**P0453E05.118 – Eukaryotic translation initiation factor 5A, Oryza sativa**

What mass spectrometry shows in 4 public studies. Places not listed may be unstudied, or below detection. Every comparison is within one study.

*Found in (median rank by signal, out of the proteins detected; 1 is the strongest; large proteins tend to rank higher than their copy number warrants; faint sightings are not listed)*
• leaf — no. 170 of 7800 (3 studies, 86 to 5500)
• seed — no. 200 of 6000 (1 study)
• seedling — no. 470 of 4200 (1 study)